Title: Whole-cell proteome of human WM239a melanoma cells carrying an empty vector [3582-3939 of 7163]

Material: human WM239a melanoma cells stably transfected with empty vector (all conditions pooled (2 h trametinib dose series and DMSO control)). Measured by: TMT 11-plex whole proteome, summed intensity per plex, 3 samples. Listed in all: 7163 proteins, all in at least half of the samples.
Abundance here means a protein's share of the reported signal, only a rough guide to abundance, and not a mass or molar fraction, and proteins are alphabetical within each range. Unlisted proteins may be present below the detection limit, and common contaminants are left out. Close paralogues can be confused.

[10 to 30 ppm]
ABCB8 [Q9NUT2]; ABCC1 [P33527]; ACAD10 [Q6JQN1]; ACAD8 [Q9UKU7]; ACADS [P16219]; ADAM17 [P78536]; ADAM23 [O75077]; ADD1 [P35611]; ADGRG6 [Q86SQ4]; AFF1 [P51825]; AGAP3 [Q96P47]; AGPAT5 [Q9NUQ2]; ALDH6A1 [Q02252]; AMDHD2 [Q9Y303]; ANAPC1 [Q9H1A4]; AP1S2 [P56377]; APOBEC3C [Q9NRW3]; APOL2 [Q9BQE5]; ARAP3 [Q8WWN8].
ARHGDIB [P52566]; ARL2BP [Q9Y2Y0]; ARMC8 [Q8IUR7]; ARSL [P51690]; ASAP2 [O43150]; ATAD2 [Q6PL18]; ATPAF2 [Q8N5M1]; BABAM1 [Q9NWV8]; BAG5 [Q9UL15]; BCAR1 [P56945]; BCKDHA [P12694]; BECN1 [Q14457]; BOLA3 [Q53S33]; BPGM [P07738]; BRD2 [P25440]; C8orf33 [Q9H7E9]; CABP7 [Q86V35]; CALCOCO2 [Q13137]; CAPN7 [Q9Y6W3].
CASKIN2 [Q8WXE0]; CBL [P22681]; CBX4 [O00257]; CCDC12 [Q8WUD4]; CCDC25 [Q86WR0]; CCDC43 [Q96MW1]; CCDC9B [Q6ZUT6]; CD151 [P48509]; CD276 [Q5ZPR3]; CD99L2 [Q8TCZ2]; CDKN1A [P38936]; CDKN2AIP [Q9NXV6]; CDS2 [O95674]; CELF2 [O95319]; CEP97 [Q8IW35]; CFAP298 [P57076]; CGAS [Q8N884]; CHAF1A [Q13111]; CHD1L [Q86WJ1].
CHD7 [Q9P2D1]; CHD8 [Q9HCK8]; CLEC11A [Q9Y240]; CLPTM1L [Q96KA5]; CMC1 [Q7Z7K0]; COBLL1 [Q53SF7]; COIL [P38432]; COMMD8 [Q9NX08]; COMMD9 [Q9P000]; COQ9 [O75208]; COX17 [Q14061]; CPEB2 [Q7Z5Q1]; CRAT [P43155]; CRELD2 [Q6UXH1]; CTDP1 [Q9Y5B0]; DAB2 [P98082]; DCAF1 [Q9Y4B6]; DCAF7 [P61962]; DCP1A [Q9NPI6].
DCTN6 [O00399]; DDX28 [Q9NUL7]; DDX55 [Q8NHQ9]; DHPS [P49366]; DHRS3 [O75911]; DLGAP5 [Q15398]; DOCK5 [Q9H7D0]; DPY19L1 [Q2PZI1]; DRAP1 [Q14919]; DSG2 [Q14126]; DUS3L [Q96G46]; DUSP4 [Q13115]; EED [O75530]; EFL1 [Q7Z2Z2]; EI24 [O14681]; ELOVL5 [Q9NYP7]; EPB41L3 [Q9Y2J2]; EPN1 [Q9Y6I3]; ERI3 [O43414].
EXOC6B [Q9Y2D4]; EXOSC1 [Q9Y3B2]; EXOSC5 [Q9NQT4]; FAM111A [Q96PZ2]; FAM120B [Q96EK7]; FAM76A [Q8TAV0]; FANCM [Q8IYD8]; FBXO30 [Q8TB52]; FLAD1 [Q8NFF5]; FOXRED1 [Q96CU9]; FRMD6 [Q96NE9]; GALNT1 [Q10472]; GALNT7 [Q86SF2]; GGA3 [Q9NZ52]; GID8 [Q9NWU2]; GINM1 [Q9NU53]; GINS3 [Q9BRX5]; GINS4 [Q9BRT9]; GIT2 [Q14161].
GNB4 [Q9HAV0]; GNG7 [O60262]; GNPAT [O15228]; GNPDA2 [Q8TDQ7]; GNPTAB [Q3T906]; GON7 [Q9BXV9]; GPATCH11 [Q8N954]; GPRIN1 [Q7Z2K8]; GSDMD [P57764]; GTF2A2 [P52657]; GTF2H1 [P32780]; H6PD [O95479]; HDAC9 [Q9UKV0]; HEATR3 [Q7Z4Q2]; HEATR5A [Q86XA9]; HEATR5B [Q9P2D3]; HLA-E [P13747]; HMG20A [Q9NP66]; HS2ST1 [Q7LGA3].
HSPG2 [P98160]; IER3IP1 [Q9Y5U9]; IFI35 [P80217]; ITGA1 [P56199]; JAM3 [Q9BX67]; KANK1 [Q14678]; KCNN4 [O15554]; KCTD12 [Q96CX2]; KDSR [Q06136]; KIAA1143 [Q96AT1]; KIF1B [O60333]; KLHL7 [Q8IXQ5]; LACTB [P83111]; LDAH [Q9H6V9]; LDLRAP1 [Q5SW96]; LLPH [Q9BRT6]; LRATD2 [Q96KN1]; LRCH1 [Q9Y2L9]; LRP8 [Q14114].
LSM1 [O15116]; LYRM4 [Q9HD34]; MAGED1 [Q9Y5V3]; MALT1 [Q9UDY8]; MAP1A [P78559]; MAP2K4 [P45985]; MBD3 [O95983]; MCCC1 [Q96RQ3]; MCRIP1 [C9JLW8]; MECR [Q9BV79]; MED12 [Q93074]; MED15 [Q96RN5]; MED8 [Q96G25]; METTL16 [Q86W50]; METTL2B [Q6P1Q9]; MFGE8 [Q08431]; MFSD10 [Q14728]; MGAT2 [Q10469]; MIX23 [Q4VC31].
MKRN2 [Q9H000]; MLANA [Q16655]; MOCOS [Q96EN8]; MPHOSPH6 [Q99547]; MRPL17 [Q9NRX2]; MRPL20 [Q9BYC9]; MRPL32 [Q9BYC8]; MSH3 [P20585]; MTERF3 [Q96E29]; MTMR2 [Q13614]; MTPAP [Q9NVV4]; MTX3 [Q5HYI7]; MYD88 [Q99836]; NAGA [P17050]; NBN [O60934]; NCAPG2 [Q86XI2]; NDC1 [Q9BTX1]; NDUFA3 [O95167]; NDUFB7 [P17568].
NDUFB8 [O95169]; NECAP1 [Q8NC96]; NECAP2 [Q9NVZ3]; NEDD1 [Q8NHV4]; NFKB2 [Q00653]; NGDN [Q8NEJ9]; NHSL1 [Q5SYE7]; NIPSNAP1 [Q9BPW8]; NIT1 [Q86X76]; NME3 [Q13232]; NQO2 [P16083]; NR3C1 [P04150]; NSUN5 [Q96P11]; NUDT15 [Q9NV35]; NUDT16 [Q96DE0]; NUDT3 [O95989]; NUF2 [Q9BZD4]; NVL [O15381]; OCRL [Q01968].
OPA3 [Q9H6K4]; ORC3 [Q9UBD5]; ORC4 [O43929]; ORMDL1 [Q9P0S3]; PAAF1 [Q9BRP4]; PATL1 [Q86TB9]; PCCA [P05165]; PCCB [P05166]; PCDH1 [Q08174]; PCGF2 [P35227]; PDPK1/PDPK2P [O15530]; PEX3 [P56589]; PHF14 [O94880]; PHF3 [Q92576]; PI4KB [Q9UBF8]; PIGK [Q92643]; PINX1 [Q96BK5]; PIP4P1 [Q86T03]; PLEKHN1 [Q494U1].
PNPLA6 [Q8IY17]; POM121 [Q96HA1]; POMK [Q9H5K3]; POP7 [O75817]; PPIL2 [Q13356]; PPM1B [O75688]; PRC1 [O43663]; PRCC [Q92733]; PRORP [O15091]; PRPF38A [Q8NAV1]; PSPH [P78330]; PTER [Q96BW5]; PTGR2 [Q8N8N7]; PTPRG [P23470]; QRICH1 [Q2TAL8]; QTRT2 [Q9H974]; RANBP10 [Q6VN20]; RASA1 [P20936]; RCC1L [Q96I51].
RDH14 [Q9HBH5]; RFT1 [Q96AA3]; RHBDF1 [Q96CC6]; RHOT1 [Q8IXI2]; RHOT2 [Q8IXI1]; RIOX2 [Q8IUF8]; RNASEH2B [Q5TBB1]; RNF14 [Q9UBS8]; RPIA [P49247]; RPL26L1 [Q9UNX3]; RPS6KB1 [P23443]; RRAS2 [P62070]; RRP7A [Q9Y3A4]; RSBN1L [Q6PCB5]; RSF1 [Q96T23]; SDF2 [Q99470]; SDHC [Q99643]; SDR39U1 [Q9NRG7]; SELENOF [O60613].
SEMA4C [Q9C0C4]; SENP3 [Q9H4L4]; SEPHS1 [P49903]; SH2B3 [Q9UQQ2]; SH3PXD2A [Q5TCZ1]; SHROOM2 [Q13796]; SLC20A1 [Q8WUM9]; SLC25A32 [Q9H2D1]; SLC26A2 [P50443]; SLC38A10 [Q9HBR0]; SLC38A2 [Q96QD8]; SLC7A1 [P30825]; SLMAP [Q14BN4]; SMAP2 [Q8WU79]; SMARCA1 [P28370]; SMARCA2 [P51531]; SMG9 [Q9H0W8]; SNAPIN [O95295]; SORBS3 [O60504].
SOX6 [P35712]; SPEN [Q96T58]; SPG7 [Q9UQ90]; SPRED1 [Q7Z699]; STING1 [Q86WV6]; STK38 [Q15208]; STK38L [Q9Y2H1]; STRBP [Q96SI9]; STX6 [O43752]; SUGP1 [Q8IWZ8]; SURF1 [Q15526]; SYNE3 [Q6ZMZ3]; SYNRG [Q9UMZ2]; TAB2 [Q9NYJ8]; TAMM41 [Q96BW9]; TATDN1 [Q6P1N9]; TBC1D10B [Q4KMP7]; TBC1D9B [Q66K14]; TBCC [Q15814].
TCEAL4 [Q96EI5]; TCF25 [Q9BQ70]; TERF2IP [Q9NYB0]; TEX2 [Q8IWB9]; THADA [Q6YHU6]; TIMM8A [O60220]; TMED8 [Q6PL24]; TMEM179B [Q7Z7N9]; TMEM205 [Q6UW68]; TMEM209 [Q96SK2]; TMEM245 [Q9H330]; TNPO2 [O14787]; TOE1 [Q96GM8]; TOR1A [O14656]; TRAPPC2L [Q9UL33]; TRIM5 [Q9C035]; TRIM56 [Q9BRZ2]; TRIP10 [Q15642]; TRMT1 [Q9NXH9].
TRUB1 [Q8WWH5]; TUBGCP2 [Q9BSJ2]; TUSC3 [Q13454]; TXNL4A [P83876]; UBASH3B [Q8TF42]; UBE4B [O95155]; UBL3 [O95164]; UBQLN2 [Q9UHD9]; UBXN6 [Q9BZV1]; UEVLD [Q8IX04]; UGGT2 [Q9NYU1]; URGCP [Q8TCY9]; USE1 [Q9NZ43]; USP16 [Q9Y5T5]; USP34 [Q70CQ2]; UVRAG [Q9P2Y5]; VKORC1L1 [Q8N0U8]; VPS37B [Q9H9H4]; VPS51 [Q9UID3].
WASH3P/WASH2P/WASHC1 [C4AMC7]; WDR54 [Q9H977]; WDR70 [Q9NW82]; WDR74 [Q6RFH5]; WWC2 [Q6AWC2]; YIPF3 [Q9GZM5]; YIPF4 [Q9BSR8]; YTHDF1 [Q9BYJ9]; ZBTB8OS [Q8IWT0]; ZC3H7B [Q9UGR2]; ZC3HC1 [Q86WB0]; ZCCHC3 [Q9NUD5]; ZFAND1 [Q8TCF1]; ZNF777 [Q9ULD5]; ZNHIT6 [Q9NWK9]; ZWILCH [Q9H900].